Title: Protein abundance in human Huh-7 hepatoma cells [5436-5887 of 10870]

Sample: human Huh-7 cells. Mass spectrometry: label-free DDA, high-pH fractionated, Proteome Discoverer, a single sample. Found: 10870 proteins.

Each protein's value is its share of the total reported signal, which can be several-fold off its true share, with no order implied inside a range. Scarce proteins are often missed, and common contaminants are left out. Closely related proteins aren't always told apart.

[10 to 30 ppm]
Mth938 domain-containing protein (AAMDC) [Q9H7C9]; Multidrug resistance-associated protein 1 (ABCC1) [P33527]; Protein Abitram (ABITRAM) [Q9NX38]; Activin receptor type-1B (ACVR1B) [P36896]; Actin filament-associated protein 1 (AFAP1) [Q8N556]; N(4)-(beta-N-acetylglucosaminyl)-L-asparaginase (AGA) [P20933]; Alpha-1,2-mannosyltransferase ALG9 (ALG9) [Q9H6U8]; Aprataxin (APTX) [Q7Z2E3]; Rho GTPase-activating protein 8 (ARHGAP8) [P85298]; Beta-arrestin-2 (ARRB2) [P32121]; Ankyrin repeat and SOCS box protein 6 (ASB6) [Q9NWX5]; Autophagy-related protein 2 homolog B (ATG2B) [Q96BY7]; Cysteine protease ATG4C (ATG4C) [Q96DT6]; Phospholipid-transporting ATPase IF (ATP11B) [Q9Y2G3]; ATP synthase mitochondrial F1 complex assembly factor 2 (ATPAF2) [Q8N5M1]; Baculoviral IAP repeat-containing protein 2 (BIRC2) [Q13490]; Breast cancer type 2 susceptibility protein (BRCA2) [P51587]; Uncharacterized protein C19orf47 (C19orf47) [Q8N9M1]; Uncharacterized protein C2orf72 (C2orf72) [A6NCS6]; E3 SUMO-protein ligase CBX4 (CBX4) [O00257]; Coiled-coil domain-containing protein 186 (CCDC186) [Q7Z3E2].
G2/mitotic-specific cyclin-B2 (CCNB2) [O95067]; Codanin-1 (CDAN1) [Q8IWY9]; Chromodomain Y-like protein (CDYL) [Q9Y232]; Cyclin-dependent kinases regulatory subunit 1 (CKS1B) [P61024]; Ceroid-lipofuscinosis neuronal protein 6 (CLN6) [Q9NWW5]; Collagen alpha-1(I) chain (COL1A1) [P02452]; Collagen alpha-2(VI) chain (COL6A2) [P12110]; Cystatin-C (CST3) [P01034]; Cathepsin Z (CTSZ) [Q9UBR2]; Cysteine-rich and transmembrane domain-containing protein 1 (CYSTM1) [Q9H1C7]; DCN1-like protein 4 (DCUN1D4) [Q92564]; Aromatic-L-amino-acid decarboxylase (DDC) [P20711]; DENN domain-containing protein 2B (DENND2B) [P78524]; Deoxyguanosine kinase, mitochondrial (DGUOK) [Q16854]; Short-chain dehydrogenase/reductase 3 (DHRS3) [O75911]; Rho GTPase-activating protein 7 (DLC1) [Q96QB1]; Dedicator of cytokinesis protein 8 (DOCK8) [Q8NF50]; Segment polarity protein dishevelled homolog DVL-3 (DVL3) [Q92997]; ELL-associated factor 1 (EAF1) [Q96JC9]; EF-hand calcium-binding domain-containing protein 14 (EFCAB14) [O75071]; Eukaryotic translation initiation factor 2-alpha kinase 3 (EIF2AK3) [Q9NZJ5].
ER membrane protein complex subunit 4 (EMC4) [Q5J8M3]; Gamma-enolase (ENO2) [P09104]; Bis(5'-adenosyl)-triphosphatase ENPP4 (ENPP4) [Q9Y6X5]; Protein phosphatase EYA3 (EYA3) [Q99504]; Serine protease FAM111A (FAM111A) [Q96PZ2]; Protein FAM118B (FAM118B) [Q9BPY3]; F-box only protein 3 (FBXO3) [Q9UK99]; Folliculin (FLCN) [Q8NFG4]; FLYWCH family member 2 (FLYWCH2) [Q96CP2]; FUN14 domain-containing protein 2 (FUNDC2) [Q9BWH2]; Polypeptide N-acetylgalactosaminyltransferase 5 (GALNT5) [Q7Z7M9]; Growth/differentiation factor 15 (GDF15) [Q99988]; FAD-linked sulfhydryl oxidase ALR (GFER) [P55789]; Glutamate dehydrogenase 2, mitochondrial (GLUD2) [P49448]; EKC/KEOPS complex subunit GON7 (GON7) [Q9BXV9]; Glutathione S-transferase Mu 2 (GSTM2) [P28161]; Gametocyte-specific factor 1 (GTSF1) [Q8WW33]; Hepatitis A virus cellular receptor 1 (HAVCR1) [Q96D42]; Isoamyl acetate-hydrolyzing esterase 1 homolog (IAH1) [Q2TAA2]; Intraflagellar transport protein 122 homolog (IFT122) [Q9HBG6]; Uncharacterized protein KIAA1143 (KIAA1143) [Q96AT1].
Kynureninase (KYNU) [Q16719]; LIM domain-binding protein 1 (LDB1) [Q86U70]; Leucine-rich repeat-containing protein 20 (LRRC20) [Q8TCA0]; Muscleblind-like protein 1 (MBNL1) [Q9NR56]; Mediator of RNA polymerase II transcription subunit 4 (MED4) [Q9NPJ6]; Mediator of RNA polymerase II transcription subunit 8 (MED8) [Q96G25]; Major facilitator superfamily domain-containing protein 10 (MFSD10) [Q14728]; Calcium uptake protein 2, mitochondrial (MICU2) [Q8IYU8]; Protein MMS22-like (MMS22L) [Q6ZRQ5]; Major histocompatibility complex class I-related protein 1 (MR1) [Q95460]; Large ribosomal subunit protein mL55 (MRPL55) [Q7Z7F7]; Mitochondrial fission process protein 1 (MTFP1) [Q9UDX5]; Unconventional myosin-Vc (MYO5C) [Q9NQX4]; Alpha-N-acetylgalactosaminidase (NAGA) [P17050]; Nuclear cap-binding protein subunit 2 (NCBP2) [P52298]; Nuclear receptor coactivator 3 (NCOA3) [Q9Y6Q9]; Adaptin ear-binding coat-associated protein 1 (NECAP1) [Q8NC96]; Neogenin (NEO1) [Q92859]; Nucleolus and neural progenitor protein (NEPRO) [Q6NW34]; Non-homologous end-joining factor 1 (NHEJ1) [Q9H9Q4]; Nucleoside diphosphate kinase 6 (NME6) [O75414].
Glycylpeptide N-tetradecanoyltransferase 2 (NMT2) [O60551]; Nostrin (NOSTRIN) [Q8IVI9]; E3 SUMO-protein ligase NSE2 (NSMCE2) [Q96MF7]; Nuclear speckle splicing regulatory protein 1 (NSRP1) [Q9H0G5]; Pantothenate kinase 2, mitochondrial (PANK2) [Q9BZ23]; PCNA-associated factor (PCLAF) [Q15004]; Geranylgeranyl transferase type-1 subunit beta (PGGT1B) [P53609]; PH domain leucine-rich repeat-containing protein phosphatase 1 (PHLPP1) [O60346]; 1-phosphatidylinositol 4,5-bisphosphate phosphodiesterase gamma-2 (PLCG2) [P16885]; Pleckstrin homology domain-containing family F member 2 (PLEKHF2) [Q9H8W4]; Pleckstrin homology domain-containing family G member 2 (PLEKHG2) [Q9H7P9]; Serum paraoxonase/lactonase 3 (PON3) [Q15166]; Inositol hexakisphosphate and diphosphoinositol-pentakisphosphate kinase 1 (PPIP5K1) [Q6PFW1]; Inactive tyrosine-protein kinase PRAG1 (PRAG1) [Q86YV5]; Proline-rich protein 11 (PRR11) [Q96HE9]; Ras-related protein Rab-2B (RAB2B) [Q8WUD1]; Ras GTPase-activating protein 2 (RASA2) [Q15283]; RILP-like protein 1 (RILPL1) [Q5EBL4]; RecQ-mediated genome instability protein 2 (RMI2) [Q96E14]; E3 ubiquitin-protein ligase RNF167 (RNF167) [Q9H6Y7]; E3 ubiquitin-protein ligase RNF4 (RNF4) [P78317].
Lysine-specific demethylase 9 (RSBN1) [Q5VWQ0]; S phase cyclin A-associated protein in the endoplasmic reticulum (SCAPER) [Q9BY12]; Plasminogen activator inhibitor 1 (SERPINE1) [P05121]; NAD-dependent protein deacylase sirtuin-6 (SIRT6) [Q8N6T7]; Mitochondrial outer membrane protein SLC25A46 (SLC25A46) [Q96AG3]; Acetyl-coenzyme A transporter 1 (SLC33A1) [O00400]; Sodium-coupled neutral amino acid transporter 7 (SLC38A7) [Q9NVC3]; SWI/SNF-related matrix-associated actin-dependent regulator of chromatin subfamily A-like protein 1 (SMARCAL1) [Q9NZC9]; Sterol O-acyltransferase 2 (SOAT2) [O75908]; Transcription factor Sp3 (SP3) [Q02447]; Sphingosine kinase 2 (SPHK2) [Q9NRA0]; Signal peptide peptidase-like 2B (SPPL2B) [Q8TCT7]; Syntaxin-6 (STX6) [O43752]; E3 ubiquitin-protein ligase synoviolin (SYVN1) [Q86TM6]; TGF-beta-activated kinase 1 and MAP3K7-binding protein 2 (TAB2) [Q9NYJ8]; TBC1 domain family member 1 (TBC1D1) [Q86TI0]; TBC1 domain family member 7 (TBC1D7) [Q9P0N9]; Tudor and KH domain-containing protein (TDRKH) [Q9Y2W6]; Protein TMED8 (TMED8) [Q6PL24]; Tensin-4 (TNS4) [Q8IZW8]; E3 ubiquitin-protein ligase TRAF7 (TRAF7) [Q6Q0C0].
tRNA-splicing endonuclease subunit Sen54 (TSEN54) [Q7Z6J9]; Transcription termination factor 1 (TTF1) [Q15361]; Peroxisomal leader peptide-processing protease (TYSND1) [Q2T9J0]; RING finger protein 37 (UBOX5) [O94941]; UBAP1-MVB12-associated (UMA)-domain containing protein 1 (UMAD1) [C9J7I0]; RING finger protein unkempt homolog (UNK) [Q9C0B0]; Upstream stimulatory factor 2 (USF2) [Q15853]; Vezatin (VEZT) [Q9HBM0]; Intermembrane lipid transfer protein VPS13D (VPS13D) [Q5THJ4]; Actin-binding protein WASF1 (WASF1) [Q92558]; Protein wntless homolog (WLS) [Q5T9L3]; DNA repair protein XRCC3 (XRCC3) [O43542]; Threonylcarbamoyl-AMP synthase (YRDC) [Q86U90]; Zinc finger C3H1 domain-containing protein (ZFC3H1) [O60293]; mRNA decay activator protein ZFP36L2 (ZFP36L2) [P47974]; Zinc finger MIZ domain-containing protein 1 (ZMIZ1) [Q9ULJ6]; Zinc finger protein 672 (ZNF672) [Q499Z4].

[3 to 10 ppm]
Alpha/beta hydrolase domain-containing protein 17B (ABHD17B) [Q5VST6]; Tyrosine-protein kinase ABL2 (ABL2) [P42684]; Long-chain-fatty-acid--CoA ligase 5 (ACSL5) [Q9ULC5]; Arf-GAP with GTPase, ANK repeat and PH domain-containing protein 2 (AGAP2) [Q99490]; 1-acyl-sn-glycerol-3-phosphate acyltransferase beta (AGPAT2) [O15120]; 1-acyl-sn-glycerol-3-phosphate acyltransferase gamma (AGPAT3) [Q9NRZ7]; Aryl hydrocarbon receptor (AHR) [P35869]; Ankyrin repeat domain-containing protein 27 (ANKRD27) [Q96NW4]; MICOS complex subunit MIC27 (APOOL) [Q6UXV4]; Rho GTPase-activating protein 26 (ARHGAP26) [Q9UNA1]; Rho GTPase-activating protein 4 (ARHGAP4) [P98171]; Armadillo repeat-containing protein 10 (ARMC10) [Q8N2F6]; Aryl hydrocarbon receptor nuclear translocator (ARNT) [P27540]; Putative Polycomb group protein ASXL2 (ASXL2) [Q76L83]; ATPase family AAA domain-containing protein 2B (ATAD2B) [Q9ULI0]; ATPase family AAA domain-containing protein 5 (ATAD5) [Q96QE3]; Cyclic AMP-dependent transcription factor ATF-2 (ATF2) [P15336]; Renin receptor (ATP6AP2) [O75787]; Cell death regulator Aven (AVEN) [Q9NQS1]; Transcription regulator protein BACH1 (BACH1) [O14867]; B-cell CLL/lymphoma 9 protein (BCL9) [O00512]; BET1-like protein (BET1L) [Q9NYM9]; Protein bicaudal D homolog 1 (BICD1) [Q96G01]; Bromodomain testis-specific protein (BRDT) [Q58F21]; Nuclear nucleic acid-binding protein C1D (C1D) [Q13901]; Uncharacterized protein C3orf38 (C3orf38) [Q5JPI3]; UPF0461 protein C5orf24 (C5orf24) [Q7Z6I8]; Caspase activity and apoptosis inhibitor 1 (CAAP1) [Q9H8G2].
Calcium-dependent secretion activator 2 (CADPS2) [Q86UW7]; Guided entry of tail-anchored proteins factor CAMLG (CAMLG) [P49069]; Caspase-1 (CASP1) [P29466]; Zinc finger protein castor homolog 1 (CASZ1) [Q86V15]; Caveolin-1 (CAV1) [Q03135]; Carbonyl reductase [NADPH] 3 (CBR3) [O75828]; Coiled-coil domain-containing protein 90B, mitochondrial (CCDC90B) [Q9GZT6]; G1/S-specific cyclin-D1 (CCND1) [P24385]; Centriolar coiled-coil protein of 110 kDa (CCP110) [O43303]; Complement decay-accelerating factor (CD55) [P08174]; Hsp90 co-chaperone Cdc37-like 1 (CDC37L1) [Q7L3B6]; Cdc42 effector protein 4 (CDC42EP4) [Q9H3Q1]; Cyclin-dependent kinase 17 (CDK17) [Q00537]; Cerebellar degeneration-related protein 2 (CDR2) [Q01850]; CCAAT/enhancer-binding protein beta (CEBPB) [P17676]; Centromere protein C (CENPC) [Q03188]; Centrosomal protein of 78 kDa (CEP78) [Q5JTW2]; Small ribosomal subunit protein mS37 (CHCHD1) [Q96BP2]; Chromodomain-helicase-DNA-binding protein 6 (CHD6) [Q8TD26]; Rab proteins geranylgeranyltransferase component A 2 (CHML) [P26374]; Carbohydrate sulfotransferase 3 (CHST3) [Q7LGC8]; Calsyntenin-3 (CLSTN3) [Q9BQT9]; Protein canopy homolog 4 (CNPY4) [Q8N129]; Protein cordon-bleu (COBL) [O75128]; COMM domain-containing protein 6 (COMMD6) [Q7Z4G1]; Ubiquinone biosynthesis O-methyltransferase, mitochondrial (COQ3) [Q9NZJ6]; Ceruloplasmin (CP) [P00450]; Cyclic AMP-responsive element-binding protein 3-like protein 2 (CREB3L2) [Q70SY1].
Protein disulfide isomerase CRELD1 (CRELD1) [Q96HD1]; Casein kinase I isoform epsilon (CSNK1E) [P49674]; Ubiquitin carboxyl-terminal hydrolase CYLD (CYLD) [Q9NQC7]; DDB1- and CUL4-associated factor 10 (DCAF10) [Q5QP82]; Dephospho-CoA kinase domain-containing protein (DCAKD) [Q8WVC6]; Dynactin subunit 6 (DCTN6) [O00399]; DET1- and DDB1-associated protein 1 (DDA1) [Q9BW61]; Phospholipase DDHD1 (DDHD1) [Q8NEL9]; Decreased expression in renal and prostate cancer protein (DERPC) [P0CG12]; Deoxynucleotidyltransferase terminal-interacting protein 1 (DNTTIP1) [Q9H147]; Diphthine methyl ester synthase (DPH5) [Q9H2P9]; Dipeptidyl peptidase 2 (DPP7) [Q9UHL4]; Sister chromatid cohesion protein DCC1 (DSCC1) [Q9BVC3]; Denticleless protein homolog (DTL) [Q9NZJ0]; EH domain-containing protein 2 (EHD2) [Q9NZN4]; Etoposide-induced protein 2.4 homolog (EI24) [O14681]; BRCA2-interacting transcriptional repressor EMSY (EMSY) [Q7Z589]; Band 4.1-like protein 3 (EPB41L3) [Q9Y2J2]; ERBB receptor feedback inhibitor 1 (ERRFI1) [Q9UJM3]; N-acetyltransferase ESCO1 (ESCO1) [Q5FWF5]; Envoplakin (EVPL) [Q92817]; Exonuclease 3'-5' domain-containing protein 2 (EXD2) [Q9NVH0]; Exonuclease 1 (EXO1) [Q9UQ84]; 40-kDa huntingtin-associated protein (F8A1) [P23610]; Protein FAM171A1 (FAM171A1) [Q5VUB5]; Protein FAM193A (FAM193A) [P78312]; Glycosaminoglycan xylosylkinase (FAM20B) [O75063]; Protein FAM210A (FAM210A) [Q96ND0].
Protein FAM32A (FAM32A) [Q9Y421]; Phenylalanine--tRNA ligase, mitochondrial (FARS2) [O95363]; FAST kinase domain-containing protein 1, mitochondrial (FASTKD1) [Q53R41]; Probable fibrosin-1 (FBRS) [Q9HAH7]; F-box only protein 4 (FBXO4) [Q9UKT5]; F-box/WD repeat-containing protein 11 (FBXW11) [Q9UKB1]; FHF complex subunit HOOK-interacting protein 1B (FHIP1B) [Q8N612]; Four and a half LIM domains protein 3 (FHL3) [Q13643]; Fidgetin-like protein 1 (FIGNL1) [Q6PIW4]; Mitochondrial fission 1 protein (FIS1) [Q9Y3D6]; Hepatocyte nuclear factor 3-beta (FOXA2) [Q9Y261]; Alpha-(1,6)-fucosyltransferase (FUT8) [Q9BYC5]; Frizzled-6 (FZD6) [O60353]; Polypeptide N-acetylgalactosaminyltransferase 18 (GALNT18) [Q6P9A2]; Polypeptide N-acetylgalactosaminyltransferase 4 (GALNT4) [Q8N4A0]; Glutamyl-tRNA(Gln) amidotransferase subunit C, mitochondrial (GATC) [O43716]; Glutathione hydrolase 7 (GGT7) [Q9UJ14]; Gap junction beta-1 protein (GJB1) [P08034]; Glia maturation factor gamma (GMFG) [O60234]; Protein GPR107 (GPR107) [Q5VW38]; Glutathione peroxidase 2 (GPX2) [P18283]; Maleylacetoacetate isomerase (GSTZ1) [O43708]; General transcription factor IIH subunit 4 (GTF2H4) [Q92759]; GTP-binding protein 8 (GTPBP8) [Q8N3Z3]; Beta-glucuronidase (GUSB) [P08236]; Histone deacetylase 4 (HDAC4) [P56524]; Histone deacetylase 5 (HDAC5) [Q9UQL6]; HEAT repeat-containing protein 6 (HEATR6) [Q6AI08].
Holliday junction recognition protein (HJURP) [Q8NCD3]; 11-beta-hydroxysteroid dehydrogenase type 2 (HSD11B2) [P80365]; Intraflagellar transport protein 172 homolog (IFT172) [Q9UG01]; Intraflagellar transport protein 27 homolog (IFT27) [Q9BW83]; Protein IMPACT (IMPACT) [Q9P2X3]; Chromatin-remodeling ATPase INO80 (INO80) [Q9ULG1]; Inositol hexakisphosphate kinase 1 (IP6K1) [Q92551]; Interleukin-1 receptor-associated kinase 4 (IRAK4) [Q9NWZ3]; Insulin receptor substrate 2 (IRS2) [Q9Y4H2]; KICSTOR complex protein ITFG2 (ITFG2) [Q969R8]; KAT8 regulatory NSL complex subunit 1 (KANSL1) [Q7Z3B3]; BTB/POZ domain-containing adapter for CUL3-mediated RhoA degradation protein 3 (KCTD10) [Q9H3F6]; BTB/POZ domain-containing protein KCTD5 (KCTD5) [Q9NXV2]; Keratinocyte differentiation factor 1 (KDF1) [Q8NAX2]; Lysine-specific histone demethylase 2 (KDM1B) [Q8NB78]; 3-ketodihydrosphingosine reductase (KDSR) [Q06136]; Protein KHNYN (KHNYN) [O15037]; Kinesin-like protein KIF3B (KIF3B) [O15066]; Kin of IRRE-like protein 1 (KIRREL1) [Q96J84]; Kelch-like protein 22 (KLHL22) [Q53GT1]; Lethal(3)malignant brain tumor-like protein 2 (L3MBTL2) [Q969R5]; LETM1 domain-containing protein 1 (LETMD1) [Q6P1Q0]; Galectin-3-binding protein (LGALS3BP) [Q08380]; Protein lin-9 homolog (LIN9) [Q5TKA1]; Lysyl oxidase homolog 4 (LOXL4) [Q96JB6]; Tyrosine-protein kinase Lyn (LYN) [P07948]; MAU2 chromatid cohesion factor homolog (MAU2) [Q9Y6X3]; DNA helicase MCM8 (MCM8) [Q9UJA3].
Microspherule protein 1 (MCRS1) [Q96EZ8]; Mediator of RNA polymerase II transcription subunit 13 (MED13) [Q9UHV7]; Mediator of RNA polymerase II transcription subunit 30 (MED30) [Q96HR3]; Mediator of RNA polymerase II transcription subunit 6 (MED6) [O75586]; Menin (MEN1) [O00255]; Protein-L-histidine N-pros-methyltransferase (METTL9) [Q9H1A3]; Microfibril-associated glycoprotein 3 (MFAP3) [P55082]; MICAL-like protein 2 (MICALL2) [Q8IY33]; MICOS complex subunit MIC13 (MICOS13) [Q5XKP0]; MIF4G domain-containing protein (MIF4GD) [A9UHW6]; Cyanocobalamin reductase / alkylcobalamin dealkylase (MMACHC) [Q9Y4U1]; MOB kinase activator 2 (MOB2) [Q70IA6]; Large ribosomal subunit protein bL32m (MRPL32) [Q9BYC8]; Small ribosomal subunit protein bS18m (MRPS18C) [Q9Y3D5]; Methionine-R-sulfoxide reductase B3 (MSRB3) [Q8IXL7]; ATP synthase F(0) complex subunit a (MT-ATP6) [P00846]; Metal-response element-binding transcription factor 2 (MTF2) [Q9Y483]; Methenyltetrahydrofolate synthase domain-containing protein (MTHFSD) [Q2M296]; Metaxin-3 (MTX3) [Q5HYI7]; Mitochondrial ubiquitin ligase activator of NFKB 1 (MUL1) [Q969V5]; Myosin light chain 6B (MYL6B) [P14649]; Alpha-N-acetylglucosaminidase (NAGLU) [P54802]; N-acetyltransferase 8 (NAT8) [Q9UHE5]; Next to BRCA1 gene 1 protein (NBR1) [Q14596]; Neuronal calcium sensor 1 (NCS1) [P62166]; Nuclear distribution protein nudE homolog 1 (NDE1) [Q9NXR1]; Bifunctional heparan sulfate N-deacetylase/N-sulfotransferase 1 (NDST1) [P52848]; Neudesin (NENF) [Q9UMX5].
Nuclear factor 1 B-type (NFIB) [O00712]; Nuclear factor 1 C-type (NFIC) [P08651]; Nuclear transcription factor Y subunit alpha (NFYA) [P23511]; Protein Niban 1 (NIBAN1) [Q9BZQ8]; Ninein (NIN) [Q8N4C6]; Ninjurin-1 (NINJ1) [Q92982]; Nucleoside diphosphate kinase 3 (NME3) [Q13232]; Protein NPAT (NPAT) [Q14207]; Probable aminopeptidase NPEPL1 (NPEPL1) [Q8NDH3]; Non-structural maintenance of chromosomes element 3 homolog (NSMCE3) [Q96MG7]; FMR1-interacting protein NUFIP1 (NUFIP1) [Q9UHK0]; ADP-ribose glycohydrolase OARD1 (OARD1) [Q9Y530]; Oncostatin-M-specific receptor subunit beta (OSMR) [Q99650]; OTU domain-containing protein 5 (OTUD5) [Q96G74]; Platelet-activating factor acetylhydrolase 2, cytoplasmic (PAFAH2) [Q99487]; Probable proline--tRNA ligase, mitochondrial (PARS2) [Q7L3T8]; PC-esterase domain-containing protein 1B (PCED1B) [Q96HM7]; cGMP-inhibited 3',5'-cyclic phosphodiesterase 3B (PDE3B) [Q13370]; Peroxisomal ATPase PEX6 (PEX6) [Q13608]; PHD finger protein 20-like protein 1 (PHF20L1) [A8MW92]; E3 SUMO-protein ligase PIAS4 (PIAS4) [Q8N2W9]; GPI ethanolamine phosphate transferase 3, catalytic subunit (PIGO) [Q8TEQ8]; GPI alpha-1,4-mannosyltransferase I, stabilizing subunit (PIGX) [Q8TBF5]; PIN2/TERF1-interacting telomerase inhibitor 1 (PINX1) [Q96BK5]; Phosphatidylinositol 5-phosphate 4-kinase type-2 alpha (PIP4K2A) [P48426]; Phosphatidylserine decarboxylase proenzyme, mitochondrial (PISD) [Q9UG56]; Phospholipase A and acyltransferase 3 (PLAAT3) [P53816]; Pleckstrin homology domain-containing family A member 1 (PLEKHA1) [Q9HB21].
Pleckstrin homology domain-containing family M member 2 (PLEKHM2) [Q8IWE5]; Plexin-A2 (PLXNA2) [O75051]; Phosphomannomutase 1 (PMM1) [Q92871]; Arginine/serine-rich protein PNISR (PNISR) [Q8TF01]; DNA-directed RNA polymerase II subunit GRINL1A (POLR2M) [P0CAP2]; Neurabin-1 (PPP1R9A) [Q9ULJ8]; Serine/threonine-protein phosphatase 2B catalytic subunit beta isoform (PPP3CB) [P16298]; PR domain zinc finger protein 10 (PRDM10) [Q9NQV6]; PRKR-interacting protein 1 (PRKRIP1) [Q9H875]; Prominin-2 (PROM2) [Q8N271]; PH and SEC7 domain-containing protein 3 (PSD3) [Q9NYI0]; Proteasome assembly chaperone 4 (PSMG4) [Q5JS54]; tRNA pseudouridine(38/39) synthase (PUS3) [Q9BZE2]; Peroxidasin homolog (PXDN) [Q92626]; R3H domain-containing protein 1 (R3HDM1) [Q15032]; Guanine nucleotide exchange factor for Rab-3A (RAB3IL1) [Q8TBN0]; Guanine nucleotide exchange factor MSS4 (RABIF) [P47224]; RAD51-associated protein 1 (RAD51AP1) [Q96B01]; Ribokinase (RBKS) [Q9H477]; REST corepressor 3 (RCOR3) [Q9P2K3]; DNA-binding protein RFX5 (RFX5) [P48382]; Mitochondrial Rho GTPase 1 (RHOT1) [Q8IXI2]; Rho-related GTP-binding protein RhoU (RHOU) [Q7L0Q8]; Serine/threonine-protein kinase RIO3 (RIOK3) [O14730]; Ribonuclease H2 subunit C (RNASEH2C) [Q8TDP1]; Ribosomal protein S6 kinase alpha-5 (RPS6KA5) [O75582]; RING finger and SPRY domain-containing protein 1 (RSPRY1) [Q96DX4]; RUN and FYVE domain-containing protein 2 (RUFY2) [Q8WXA3].
Protein Smaug homolog 2 (SAMD4B) [Q5PRF9]; Myotubularin-related protein 13 (SBF2) [Q86WG5]; Sec1 family domain-containing protein 2 (SCFD2) [Q8WU76]; Secernin-3 (SCRN3) [Q0VDG4]; Succinate dehydrogenase assembly factor 2, mitochondrial (SDHAF2) [Q9NX18]; Selenocysteine insertion sequence-binding protein 2 (SECISBP2) [Q96T21]; Plasma serine protease inhibitor (SERPINA5) [P05154]; Sideroflexin-2 (SFXN2) [Q96NB2]; Phosphatidylcholine:ceramide cholinephosphotransferase 1 (SGMS1) [Q86VZ5]; SH2B adapter protein 2 (SH2B2) [O14492]; Endophilin-A3 (SH3GL3) [Q99963]; SH3 and PX domain-containing protein 2A (SH3PXD2A) [Q5TCZ1]; SH2 domain-containing adapter protein B (SHB) [Q15464]; Nucleotide exchange factor SIL1 (SIL1) [Q9H173]; NAD-dependent protein deacetylase sirtuin-2 (SIRT2) [Q8IXJ6]; Solute carrier family 35 member E1 (SLC35E1) [Q96K37]; Sodium/myo-inositol cotransporter (SLC5A3) [P53794]; Schlafen family member 5 (SLFN5) [Q08AF3]; Smad nuclear-interacting protein 1 (SNIP1) [Q8TAD8]; Sorting nexin-15 (SNX15) [Q9NRS6]; Ankyrin repeat domain-containing protein SOWAHA (SOWAHA) [Q2M3V2]; Kinetochore protein Spc24 (SPC24) [Q8NBT2]; SPRY domain-containing protein 7 (SPRYD7) [Q5W111]; Serine palmitoyltransferase 2 (SPTLC2) [O15270]; SLIT-ROBO Rho GTPase-activating protein 1 (SRGAP1) [Q7Z6B7]; SLIT-ROBO Rho GTPase-activating protein 2 (SRGAP2) [O75044]; STING ER exit protein (STEEP1) [Q9H5V9]; Serine/threonine-protein kinase 11-interacting protein (STK11IP) [Q8N1F8].
Syntaxin-16 (STX16) [O14662]; Syntaxin-binding protein 4 (STXBP4) [Q6ZWJ1]; Small ubiquitin-related modifier 2 (SUMO2) [P61956]; Surfeit locus protein 1 (SURF1) [Q15526]; Sushi domain-containing protein 2 (SUSD2) [Q9UGT4]; Synaptotagmin-like protein 4 (SYTL4) [Q96C24]; SUZ RNA-binding domain-containing (SZRD1) [Q7Z422]; KICSTOR complex protein SZT2 (SZT2) [Q5T011]; Transcription initiation factor TFIID subunit 3 (TAF3) [Q5VWG9]; Transcription initiation factor TFIID subunit 9 (TAF9) [Q16594]; Phosphatidate cytidylyltransferase, mitochondrial (TAMM41) [Q96BW9]; Antigen peptide transporter 1 (TAP1) [Q03518]; tRNA (guanosine(18)-2'-O)-methyltransferase TARBP1 (TARBP1) [Q13395]; F-box-like/WD repeat-containing protein TBL1X (TBL1X) [O60907]; Terminal nucleotidyltransferase 4A (TENT4A) [Q5XG87]; Testis-expressed protein 30 (TEX30) [Q5JUR7]; Mitochondrial import inner membrane translocase subunit Tim17-B (TIMM17B) [O60830]; Transducin-like enhancer protein 3 (TLE3) [Q04726]; Transmembrane protein 132A (TMEM132A) [Q24JP5]; Transmembrane protein 135 (TMEM135) [Q86UB9]; Transmembrane protein 181 (TMEM181) [Q9P2C4]; Tumor necrosis factor receptor superfamily member 10A (TNFRSF10A) [O00220]; Trinucleotide repeat-containing gene 6A protein (TNRC6A) [Q8NDV7]; Tumor protein p63-regulated gene 1-like protein (TPRG1L) [Q5T0D9]; Trafficking protein particle complex subunit 11 (TRAPPC11) [Q7Z392]; Tripartite motif-containing protein 14 (TRIM14) [Q14142]; Twinkle mtDNA helicase (TWNK) [Q96RR1]; Ubiquitin-associated domain-containing protein 1 (UBAC1) [Q9BSL1].
Ubiquitin-conjugating enzyme E2 variant 3 (UEVLD) [Q8IX04]; Ubiquitin carboxyl-terminal hydrolase 53 (USP53) [Q70EK8]; Uronyl 2-sulfotransferase (UST) [Q9Y2C2]; UV radiation resistance-associated gene protein (UVRAG) [Q9P2Y5]; Vasorin (VASN) [Q6EMK4]; Vascular cell adhesion protein 1 (VCAM1) [P19320]; Versican core protein (VCAN) [P13611]; Vascular endothelial zinc finger 1 (VEZF1) [Q14119]; Vitamin K epoxide reductase complex subunit 1-like protein 1 (VKORC1L1) [Q8N0U8]; Intermembrane lipid transfer protein VPS13B (VPS13B) [Q7Z7G8]; Vacuolar protein sorting-associated protein 26C (VPS26C) [O14972]; Vacuolar protein sorting-associated protein 37C (VPS37C) [A5D8V6]; Vacuolar protein sorting-associated protein 8 homolog (VPS8) [Q8N3P4]; WASH complex subunit 2C (WASHC2C) [Q9Y4E1]; WD repeat and coiled-coil-containing protein (WDCP) [Q9H6R7]; WD repeat and FYVE domain-containing protein 3 (WDFY3) [Q8IZQ1]; WD repeat-containing protein 47 (WDR47) [O94967]; Serine/threonine-protein kinase WNK2 (WNK2) [Q9Y3S1]; Protein WWC2 (WWC2) [Q6AWC2]; Exportin-6 (XPO6) [Q96QU8]; Palmitoyltransferase ZDHHC18 (ZDHHC18) [Q9NUE0]; Zinc finger protein 22 (ZNF22) [P17026]; Zinc finger protein 576 (ZNF576) [Q9H609]; Zinc finger protein 706 (ZNF706) [Q9Y5V0]; Zinc finger protein 800 (ZNF800) [Q2TB10]; Zinc finger HIT domain-containing protein 2 (ZNHIT2) [Q9UHR6]; Zinc finger and SCAN domain-containing protein 18 (ZSCAN18) [Q8TBC5]; Protein zwilch homolog (ZWILCH) [Q9H900].
Protein zyg-11 homolog B (ZYG11B) [Q9C0D3].